## UDP-N-acetylglucosamine transferase subunit ALG14 (ALG14), Homo sapiens [Q96F25]

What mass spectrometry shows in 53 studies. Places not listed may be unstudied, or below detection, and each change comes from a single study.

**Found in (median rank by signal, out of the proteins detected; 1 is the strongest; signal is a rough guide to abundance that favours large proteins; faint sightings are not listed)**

• iPSC-derived cardiomyocytes  rank 3300 of 11000 (1 study)
• exocrine pancreas  rank 2700 of 5800 (2 studies, 2400 to 3000)
• jejunal enterocytes  rank 3200 of 6200 (1 study)
• pancreas  rank 3100 of 5500 (2 studies, 2400 to 3800)
• adrenal gland  rank 3600 of 6900 (2 studies, 2900 to 4200)
• hepatocytes  rank 3000 of 4800 (2 studies, 3000 to 3100)
• SW1463 cells  rank 4300 of 8600 (1 study)
• CD4+ T cells  rank 4100 of 7700 (1 study)
• HEK293T cells  rank 4000 of 7400 (5 studies, 1700 to 5600)
• liver spheroids  rank 3700 of 5900 (1 study)
• MCF10A cells  rank 4200 of 7300 (2 studies, 3900 to 4400)
• kidney  rank 3900 of 6400 (1 study)
• skin tumor  rank 4200 of 6500 (1 study)
• placenta barrier model  rank 4500 of 7000 (1 study)
• medulloblastoma  rank 5000 of 8200 (1 study)
• HEK293 cells  rank 5000 of 7900 (6 studies, 4000 to 5600)
• medulloblastoma tumor  rank 5100 of 8300 (1 study)
• HepG2 cells  rank 5200 of 8200 (3 studies, 4000 to 5300)
• MDA-MB-468 cells  rank 6300 of 11000 (1 study)
• embryonic stem cells  rank 5800 of 8900 (1 study)
• MIA PaCa-2 cells  rank 6000 of 8600 (1 study)
• LS180 cells  rank 7500 of 11000 (1 study)

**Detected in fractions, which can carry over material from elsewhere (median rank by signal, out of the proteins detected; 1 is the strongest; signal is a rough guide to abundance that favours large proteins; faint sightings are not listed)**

• HEK293T cells, REEP5-positive ER membrane vesicles  rank 520 of 3700 (1 study)
• metastatic melanoma tissue, extracellular vesicles  rank 1300 of 6000 (1 study)

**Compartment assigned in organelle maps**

• plasma membrane (UniProt gives endoplasmic reticulum)  HCC827 cells, U251 cells
• endoplasmic reticulum  liver, HEK293 cells, SGBS adipocytes

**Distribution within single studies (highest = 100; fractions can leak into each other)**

• SK-BR-3 cells 100, BT-549 cells 82, HCC70 cells 75, HCC1937 cells 73, down to MCF7 cells 55
• MDA-MB-468 cells 100, HCC2157 cells 87, SUM185PE cells 84, MDA-MB-453 cells 69, down to HCC1937 cells 49
• hepatocytes 100, hepatic stellate cells 13, Kupffer cells 10, liver sinusoidal endothelial cells 5
• fractions of HEK293T cells: REEP5-positive ER membrane vesicles 100, microsomes 11, whole 4
• fractions of HEK293T cells: SEC61b-positive ER membrane vesicles 100, microsomes 18, whole 11

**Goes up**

• osteogenic induction for 14 days vs growth medium (day 0), mock control cells [human ASC/TERT1 adipose-derived mesenchymal stem cells carrying an empty vector]: quantified only in mock day 14 (n=3)
• RSL3 vs vehicle (DMSO) [human HT-1080 fibrosarcoma cells]: 1.3x (n=3)
• day 7 of neuronal induction vs undifferentiated iPSCs [human iPSC-derived cells carrying doxycycline-inducible NGN2, cultured feeder-free]: quantified only in Day 7 neurons (n=3)
• CDS2 knockout vs control sgRNA [human K562 leukemia cells]: 3.4x (n=4)
• compound T (48 h) vs DMSO [human LNCaP cells]: 1.9x (n=3)
• doxycycline-induced CDS2 knockout vs DMSO vehicle [human OMM2.5 uveal melanoma cells expressing Cas9 with a doxycycline-inducible CDS2 sgRNA]: 1.9x (n=3)
• wheldone (1 µM, 24 h) vs DMSO [human OV81.2 ovarian cancer cells]: 1.7x (n=3)
• differentiation for 10 days vs undifferentiated, wild type [human SH-SY5Y neuroblastoma cells]: 1.8x (n=3)
• CDS2 knockout vs control sgRNA [human SK-MEL-2 melanoma cells]: 1.9x (n=4)

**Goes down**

• embryoid body differentiation vs undifferentiated stem cells [embryoid bodies differentiated from human HS980 embryonic stem cells vs human HS980 embryonic stem cells]: 1.3x (n=3)
• chronic heat stress 39 °C for 1 day vs 37 °C, wild type [human HEK293T cells]: 1.8x (n=3)
• chronic heat stress 39 °C for 4 days vs 37 °C, wild type [human HEK293T cells]: 1.8x (n=3)
• iPSC 201B7 vs parental dermal fibroblasts [human induced pluripotent stem cells 201B7 vs human dermal fibroblasts HDF1388 in culture]: quantified only in Fibroblasts (n=3)

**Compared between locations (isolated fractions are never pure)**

• membrane/organelle fraction vs cytosol, resting cells [Homo sapiens CD4+ T cells]: 2.8x higher (n=3)
• microsomes vs cell lysate [human HEK293T cells expressing cleavable epitope-tagged REEP5]: 2.5x higher (n=3)
• hepatic stellate cells vs hepatocytes [Homo sapiens]: 7.1x lower (n=3)
• liver sinusoidal endothelial cells vs hepatocytes [Homo sapiens]: 18x lower (n=3)
• ductal organoids vs exocrine tissue [Homo sapiens]: quantified only in Exocrine tissue (n=2)
• islets vs exocrine tissue, non-pregnant [Homo sapiens]: 2.5x lower (n=6)